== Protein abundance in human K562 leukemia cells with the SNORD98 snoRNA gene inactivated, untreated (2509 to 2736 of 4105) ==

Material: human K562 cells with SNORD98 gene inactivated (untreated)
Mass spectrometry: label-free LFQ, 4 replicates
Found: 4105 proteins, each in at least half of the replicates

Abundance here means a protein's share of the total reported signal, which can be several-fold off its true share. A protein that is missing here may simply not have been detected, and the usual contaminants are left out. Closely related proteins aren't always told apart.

DNA-directed RNA polymerase III subunit RPC1 (POLR3A) [O14802]: 44 ppm; COP9 signalosome complex subunit 4 (COPS4) [Q9BT78]: 44 ppm; Septin-5 (SEPTIN5) [Q99719]: 44 ppm; Vacuole membrane protein 1 (VMP1) [Q96GC9]: 44 ppm, detected in 3 of 4; DNA primase small subunit (PRIM1) [P49642]: 44 ppm; Protein virilizer homolog (VIRMA) [Q69YN4]: 44 ppm; Exocyst complex component 4 (EXOC4) [Q96A65]: 44 ppm; Argininosuccinate lyase (ASL) [P04424]: 44 ppm; Catenin alpha-1 (CTNNA1) [P35221]: 44 ppm; Iron-sulfur clusters transporter ABCB7, mitochondrial (ABCB7) [O75027]: 44 ppm.
RNA demethylase ALKBH5 (ALKBH5) [Q6P6C2]: 44 ppm; E3 ubiquitin-protein ligase RNF5 (RNF5) [Q99942]: 44 ppm; Equilibrative nucleoside transporter 1 (SLC29A1) [Q99808]: 44 ppm; Golgin subfamily A member 2 (GOLGA2) [Q08379]: 44 ppm; Protein FAM114A2 (FAM114A2) [Q9NRY5]: 43 ppm; Sulfotransferase 1A1 (SULT1A1/SULT1A2) [P50225]: 43 ppm; NBAS subunit of NRZ tethering complex (NBAS) [A2RRP1]: 43 ppm; Translocating chain-associated membrane protein 1 (TRAM1) [Q15629]: 43 ppm; Protein regulator of cytokinesis 1 (PRC1) [O43663]: 43 ppm; Succinate dehydrogenase cytochrome b560 subunit, mitochondrial (SDHC) [Q99643]: 43 ppm.
Phosphatidate cytidylyltransferase, mitochondrial (TAMM41) [Q96BW9]: 43 ppm; Arginine/serine-rich coiled-coil protein 2 (RSRC2) [Q7L4I2]: 43 ppm; Protein FAM83A (FAM83A) [Q86UY5]: 43 ppm; Endoplasmic reticulum transmembrane helix translocase (ATP13A1) [Q9HD20]: 43 ppm; Long-chain fatty acid transport protein 4 (SLC27A4) [Q6P1M0]: 43 ppm; Protein max (MAX) [P61244]: 43 ppm; Large ribosomal subunit protein bL19m (MRPL19) [P49406]: 43 ppm; E3 ubiquitin-protein ligase ZNF598 (ZNF598) [Q86UK7]: 43 ppm; AP2-associated protein kinase 1 (AAK1) [Q2M2I8]: 43 ppm, detected in 3 of 4; GPI-anchor transamidase component PIGT (PIGT) [Q969N2]: 43 ppm.
Ligand-dependent nuclear receptor-interacting factor 1 (LRIF1) [Q5T3J3]: 43 ppm; Bone marrow stromal antigen 2 (BST2) [Q10589]: 43 ppm, detected in 3 of 4; Large ribosomal subunit protein mL62 (MRPL58) [Q14197]: 43 ppm; Protein Niban 1 (NIBAN1) [Q9BZQ8]: 43 ppm; Trafficking protein particle complex subunit 3 (TRAPPC3) [O43617]: 43 ppm; Succinate-semialdehyde dehydrogenase, mitochondrial (ALDH5A1) [P51649]: 42 ppm; Cullin-5 (CUL5) [Q93034]: 42 ppm; CUGBP Elav-like family member 2 (CELF2) [O95319]: 42 ppm; Inactive C-alpha-formylglycine-generating enzyme 2 (SUMF2) [Q8NBJ7]: 42 ppm; 28S rRNA (cytosine-C(5))-methyltransferase (NSUN5) [Q96P11]: 42 ppm.
Zinc finger MYND-type containing 8 (ZMYND8) [A0A087WVZ6]: 42 ppm; TNF receptor-associated factor 2 (TRAF2) [Q12933]: 42 ppm; Nuclear transcription factor Y subunit beta (NFYB) [P25208]: 42 ppm; tRNA-splicing endonuclease subunit Sen15 (TSEN15) [A0A2R8YEM0]: 42 ppm; Erbin (ERBIN) [Q96RT1]: 42 ppm; Serine/threonine-protein kinase MRCK alpha (CDC42BPA) [Q5VT25]: 42 ppm; Mitochondrial chaperone BCS1 (BCS1L) [Q9Y276]: 42 ppm; Scavenger receptor class B member 1 (SCARB1) [Q8WTV0]: 42 ppm; Mannose-1-phosphate guanylyltransferase regulatory subunit alpha (GMPPA) [Q96IJ6]: 42 ppm; DNA repair protein complementing XP-C cells (XPC) [Q01831]: 42 ppm.
Peroxisomal membrane protein PEX14 (PEX14) [O75381]: 42 ppm; Sphingomyelin phosphodiesterase 4 (SMPD4) [Q9NXE4]: 42 ppm; Prolyl 3-hydroxylase 1 (P3H1) [Q32P28]: 42 ppm; Prenylcysteine oxidase 1 (PCYOX1) [Q9UHG3]: 42 ppm; Exportin-6 (XPO6) [Q96QU8]: 42 ppm; Zinc finger protein 346 (ZNF346) [Q9UL40]: 42 ppm, detected in 3 of 4; Leucine-rich repeat flightless-interacting protein 1 (LRRFIP1) [Q32MZ4]: 42 ppm; Tyrosine-protein kinase ABL1 (ABL1) [P00519]: 41 ppm; Polycomb protein SUZ12 (SUZ12) [Q15022]: 41 ppm; Ferric-chelate reductase 1 (FRRS1) [Q6ZNA5]: 41 ppm.
Glycogen phosphorylase, liver form (PYGL) [P06737]: 41 ppm; Large ribosomal subunit protein uL15m (MRPL15) [Q9P015]: 41 ppm; POU domain, class 2, transcription factor 1 (POU2F1) [P14859]: 41 ppm; Importin-8 (IPO8) [O15397]: 41 ppm; Nuclear ubiquitous casein and cyclin-dependent kinase substrate 1 (NUCKS1) [Q9H1E3]: 41 ppm; Ribosome biogenesis protein NOP53 (NOP53) [Q9NZM5]: 41 ppm; Large ribosomal subunit protein mL38 (MRPL38) [Q96DV4]: 41 ppm; Dedicator of cytokinesis protein 11 (DOCK11) [Q5JSL3]: 41 ppm; Histone acetyltransferase KAT7 (KAT7) [O95251]: 41 ppm; Zinc finger CCCH domain-containing protein 14 (ZC3H14) [Q6PJT7]: 41 ppm.
Solute carrier family 35 member F2 (SLC35F2) [Q8IXU6]: 41 ppm; Ubiquinone biosynthesis monooxygenase COQ6, mitochondrial (COQ6) [Q9Y2Z9]: 41 ppm; Small ribosomal subunit protein uS12m (MRPS12) [O15235]: 41 ppm; Nuclear transcription factor Y subunit gamma (NFYC) [Q13952]: 41 ppm; Dipeptidyl peptidase 9 (DPP9) [Q86TI2]: 41 ppm, detected in 3 of 4; Heme oxygenase 2 (HMOX2) [P30519]: 41 ppm; RNA polymerase II-associated protein 1 (RPAP1) [Q9BWH6]: 41 ppm; IST1 homolog (IST1) [P53990]: 41 ppm; Ubiquitin-fold modifier-conjugating enzyme 1 (UFC1) [Q9Y3C8]: 41 ppm; Cytochrome b-c1 complex subunit 9 (UQCR10) [Q9UDW1]: 41 ppm.
Oxysterol-binding protein-related protein 3 (OSBPL3) [Q9H4L5]: 41 ppm; Interferon regulatory factor 2-binding protein 2 (IRF2BP2) [Q7Z5L9]: 41 ppm; Interferon-induced, double-stranded RNA-activated protein kinase (EIF2AK2) [P19525]: 41 ppm; DNA polymerase alpha subunit B (POLA2) [Q14181]: 40 ppm; Transcription factor Sp1 (SP1) [P08047]: 40 ppm, detected in 3 of 4; Exocyst complex component 1 (EXOC1) [Q9NV70]: 40 ppm; Protein transport protein Sec23A (SEC23A) [Q15436]: 40 ppm; Transmembrane 9 superfamily member 4 (TM9SF4) [Q92544]: 40 ppm; DDB1- and CUL4-associated factor 16 (DCAF16) [Q9NXF7]: 40 ppm; Enhancer of mRNA-decapping protein 3 (EDC3) [Q96F86]: 40 ppm.
Rieske domain-containing protein (RFESD) [Q8TAC1]: 40 ppm; U3 small nucleolar RNA-associated protein 25 homolog (UTP25) [Q68CQ4]: 40 ppm; Ras-related protein R-Ras2 (RRAS2) [P62070]: 40 ppm; Elongation factor-like GTPase 1 (EFL1) [Q7Z2Z2]: 40 ppm; Protein argonaute-2 (AGO2) [Q9UKV8]: 40 ppm; PH-interacting protein (PHIP) [Q8WWQ0]: 40 ppm; Coiled-coil domain-containing protein 86 (CCDC86) [Q9H6F5]: 40 ppm; Transferrin receptor protein 2 (TFR2) [Q9UP52]: 40 ppm; Transportin-2 (TNPO2) [O14787]: 40 ppm; Pre-mRNA-splicing factor CWC22 homolog (CWC22) [Q9HCG8]: 40 ppm.
E3 ubiquitin-protein ligase RBX1 (RBX1) [P62877]: 40 ppm; TBC1 domain family member 10B (TBC1D10B) [Q4KMP7]: 40 ppm; 2-amino-3-ketobutyrate coenzyme A ligase, mitochondrial (GCAT) [O75600]: 40 ppm; Pyridoxal-dependent decarboxylase domain-containing protein 1 (PDXDC1) [Q6P996]: 40 ppm; Serine/threonine-protein phosphatase 2A 56 kDa regulatory subunit alpha isoform (PPP2R5A) [Q15172]: 40 ppm; Chitinase domain-containing protein 1 (CHID1) [Q9BWS9]: 40 ppm; Activity-dependent neuroprotector homeobox protein (ADNP) [Q9H2P0]: 40 ppm; Mitochondrial import inner membrane translocase subunit Tim21 (TIMM21) [Q9BVV7]: 40 ppm; Copper chaperone for superoxide dismutase (CCS) [O14618]: 40 ppm; High mobility group nucleosome-binding domain-containing protein 5 (HMGN5) [P82970]: 40 ppm.
Protein PML (PML) [P29590]: 40 ppm; Cell surface glycoprotein MUC18 (MCAM) [P43121]: 40 ppm; Transcriptional repressor protein YY1 (YY1) [P25490]: 40 ppm; Zinc transporter SLC39A7 (SLC39A7) [Q92504]: 40 ppm; Protein phosphatase 1B (PPM1B) [O75688]: 40 ppm; Sequestosome-1 (SQSTM1) [Q13501]: 40 ppm; F-box only protein 6 (FBXO6) [Q9NRD1]: 40 ppm; N-terminal kinase-like protein (SCYL1) [Q96KG9]: 39 ppm; UBX domain-containing protein 4 (UBXN4) [Q92575]: 39 ppm; Mitochondrial fission factor (MFF) [Q9GZY8]: 39 ppm, detected in 3 of 4.
Protein Niban 2 (NIBAN2) [Q96TA1]: 39 ppm; Cell division cycle protein 16 homolog (CDC16) [Q13042]: 39 ppm; Sortilin (SORT1) [Q99523]: 39 ppm; 1,4-alpha-glucan-branching enzyme (GBE1) [Q04446]: 39 ppm; Microtubule-associated protein 1S (MAP1S) [Q66K74]: 39 ppm; Transcription initiation factor IIE subunit beta (GTF2E2) [P29084]: 39 ppm; Hematopoietic lineage cell-specific protein (HCLS1) [P14317]: 39 ppm; STE20-like serine/threonine-protein kinase (SLK) [Q9H2G2]: 39 ppm; Deaminated glutathione amidase (NIT1) [Q86X76]: 39 ppm; Histone-lysine N-methyltransferase EHMT2 (EHMT2) [Q96KQ7]: 39 ppm.
ATP-dependent RNA helicase DDX51 (DDX51) [Q8N8A6]: 39 ppm; Transcriptional regulator QRICH1 (QRICH1) [Q2TAL8]: 39 ppm, detected in 3 of 4; Nuclear receptor 2C2-associated protein (NR2C2AP) [Q86WQ0]: 39 ppm; Syntaxin-binding protein 5 (STXBP5) [Q5T5C0]: 39 ppm; Regulation of nuclear pre-mRNA domain-containing protein 2 (RPRD2) [Q5VT52]: 39 ppm; DCN1-like protein 5 (DCUN1D5) [Q9BTE7]: 39 ppm; Protein BUD31 homolog (BUD31) [P41223]: 39 ppm; Small ribosomal subunit protein mS27 (MRPS27) [Q92552]: 39 ppm; Structural maintenance of chromosomes protein 6 (SMC6) [Q96SB8]: 39 ppm; Small ribosomal subunit protein uS14m (MRPS14) [O60783]: 39 ppm.
Ubiquitin conjugation factor E4 A (UBE4A) [Q14139]: 39 ppm; Dual specificity protein phosphatase 12 (DUSP12) [Q9UNI6]: 39 ppm; Sodium-dependent multivitamin transporter (SLC5A6) [Q9Y289]: 39 ppm, detected in 3 of 4; Gamma-adducin (ADD3) [Q9UEY8]: 39 ppm; Zinc finger protein 787 (ZNF787) [Q6DD87]: 39 ppm; Ribosome-binding protein 1 (RRBP1) [Q9P2E9]: 39 ppm; RAB7A-interacting MON1-CCZ1 complex subunit 1 (RIMOC1) [A6NDU8]: 39 ppm; EARP and GARP complex-interacting protein 1 (EIPR1) [Q53HC9]: 39 ppm; AMP deaminase 2 (AMPD2) [Q01433]: 38 ppm; Ribosome quality control complex subunit NEMF (NEMF) [O60524]: 38 ppm.
Adapter molecule crk (CRK) [P46108]: 38 ppm; Acireductone dioxygenase (ADI1) [Q9BV57]: 38 ppm; Paxillin (PXN) [P49023]: 38 ppm; Striatin-4 (STRN4) [Q9NRL3]: 38 ppm; Protein transport protein Sec24A (SEC24A) [O95486]: 38 ppm; BAR/IMD domain-containing adapter protein 2 (BAIAP2) [Q9UQB8]: 38 ppm; Ubiquitin carboxyl-terminal hydrolase (USP11) [G5E9A6]: 38 ppm; Unhealthy ribosome biogenesis protein 2 homolog (URB2) [Q14146]: 38 ppm; DNA replication complex GINS protein SLD5 (GINS4) [Q9BRT9]: 38 ppm; Remodeling and spacing factor 1 (RSF1) [Q96T23]: 38 ppm.
Mitogen-activated protein kinase 14 (MAPK14) [Q16539]: 38 ppm; Protein-tyrosine kinase 2-beta (PTK2B) [Q14289]: 38 ppm; Nibrin (NBN) [O60934]: 38 ppm; E3 ubiquitin-protein ligase ARIH1 (ARIH1) [Q9Y4X5]: 38 ppm; Protein-lysine N-trimethyltransferase SMYD5 (SMYD5) [Q6GMV2]: 38 ppm, detected in 3 of 4; V-type proton ATPase subunit d 1 (ATP6V0D1) [P61421]: 38 ppm; Rab-like protein 3 (RABL3) [Q5HYI8]: 38 ppm; Protein transport protein Sec24B (SEC24B) [O95487]: 38 ppm; Probable ATP-dependent RNA helicase DDX56 (DDX56) [Q9NY93]: 38 ppm; Cyclin-A2 (CCNA2) [P20248]: 38 ppm, detected in 3 of 4.
E3 ubiquitin-protein ligase UHRF1 (UHRF1) [Q96T88]: 38 ppm; Integrator complex subunit 1 (INTS1) [Q8N201]: 38 ppm; Cyclin-T1 (CCNT1) [O60563]: 38 ppm; Glutathione S-transferase LANCL1 (LANCL1) [O43813]: 38 ppm; ATP-dependent RNA helicase DHX29 (DHX29) [Q7Z478]: 38 ppm; Serine/threonine-protein phosphatase 6 regulatory subunit 1 (PPP6R1) [Q9UPN7]: 38 ppm; WD repeat-containing protein 70 (WDR70) [Q9NW82]: 38 ppm; Centromere protein U (CENPU) [Q71F23]: 38 ppm; Ribosomal oxygenase 2 (RIOX2) [Q8IUF8]: 38 ppm; DCN1-like protein 1 (DCUN1D1) [Q96GG9]: 38 ppm.
Beta-glucuronidase (GUSB) [P08236]: 38 ppm; Spartin (SPART) [Q8N0X7]: 38 ppm; Small ribosomal subunit protein mS34 (MRPS34) [P82930]: 38 ppm; Integrator complex assembly factor BRAT1 (BRAT1) [Q6PJG6]: 38 ppm; DNA polymerase delta subunit 3 (POLD3) [Q15054]: 38 ppm; NADH dehydrogenase [ubiquinone] 1 alpha subcomplex assembly factor 4 (NDUFAF4) [Q9P032]: 38 ppm; Centrosomal protein of 170 kDa (CEP170) [Q5SW79]: 38 ppm; CDK5 regulatory subunit-associated protein 3 (CDK5RAP3) [Q96JB5]: 38 ppm; GMP reductase 1 (GMPR) [P36959]: 38 ppm; Lysozyme C (LYZ) [P61626]: 38 ppm.
Thioredoxin, mitochondrial (TXN2) [Q99757]: 38 ppm, detected in 3 of 4; Developmentally-regulated GTP-binding protein 2 (DRG2) [P55039]: 37 ppm; WD repeat-containing protein 55 (WDR55) [Q9H6Y2]: 37 ppm; Chloride channel CLIC-like protein 1 (CLCC1) [Q96S66]: 37 ppm; Transmembrane protein 209 (TMEM209) [Q96SK2]: 37 ppm; NADH-ubiquinone oxidoreductase chain 1 (MT-ND1) [P03886]: 37 ppm; Proteasome assembly chaperone 4 (PSMG4) [Q5JS54]: 37 ppm, detected in 3 of 4; Opioid growth factor receptor (OGFR) [Q9NZT2]: 37 ppm; ATP-binding cassette sub-family B member 6 (ABCB6) [Q9NP58]: 37 ppm; Striatin-3 (STRN3) [Q13033]: 37 ppm.
5-cytosine rRNA methyltransferase NSUN4 (NSUN4) [Q96CB9]: 37 ppm; Metastasis-associated protein MTA1 (MTA1) [Q13330]: 37 ppm; Calbindin (CALB1) [P05937]: 37 ppm; Xaa-Pro dipeptidase (PEPD) [P12955]: 37 ppm; Sterol O-acyltransferase 1 (SOAT1) [P35610]: 37 ppm, detected in 3 of 4; TATA box-binding protein-like 1 (TBPL1) [P62380]: 37 ppm; Exosome complex component MTR3 (EXOSC6) [Q5RKV6]: 37 ppm; Protein CUSTOS (CUSTOS) [Q96C57]: 37 ppm; Rap1 GTPase-GDP dissociation stimulator 1 (RAP1GDS1) [P52306]: 37 ppm; Phosphatidylinositol 4-kinase alpha (PI4KA) [P42356]: 37 ppm.
Splicing regulatory glutamine/lysine-rich protein 1 (SREK1) [Q8WXA9]: 37 ppm; eEF1A lysine and N-terminal methyltransferase (METTL13) [Q8N6R0]: 37 ppm; Cyclin-dependent kinase 7 (CDK7) [P50613]: 37 ppm; A-kinase anchor protein 1, mitochondrial (AKAP1) [Q92667]: 37 ppm; tRNA (guanine(37)-N(1))-methyltransferase (TRMT5) [Q32P41]: 37 ppm; UDP-N-acetylglucosamine--peptide N-acetylglucosaminyltransferase 110 kDa subunit (OGT) [O15294]: 37 ppm; N(6)-adenosine-methyltransferase catalytic subunit METTL3 (METTL3) [Q86U44]: 37 ppm; dCTP pyrophosphatase 1 (DCTPP1) [Q9H773]: 37 ppm; Nuclear receptor coactivator 5 (NCOA5) [Q9HCD5]: 37 ppm; Small ribosomal subunit protein mS23 (MRPS23) [Q9Y3D9]: 37 ppm.
TRAF-type zinc finger domain-containing protein 1 (TRAFD1) [O14545]: 37 ppm; CCR4-NOT transcription complex subunit 11 (CNOT11) [Q9UKZ1]: 37 ppm; Ribosomal protein S6 kinase beta-1 (RPS6KB1) [P23443]: 37 ppm; Small ribosomal subunit protein mS40 (MRPS18B) [Q9Y676]: 37 ppm; Arginine/serine-rich protein PNISR (PNISR) [Q8TF01]: 37 ppm; Trimeric intracellular cation channel type B (TMEM38B) [Q9NVV0]: 37 ppm; Dual E2 ubiquitin-conjugating enzyme/E3 ubiquitin-protein ligase BIRC6 (BIRC6) [Q9NR09]: 37 ppm; Importin subunit alpha-5 (KPNA1) [P52294]: 37 ppm.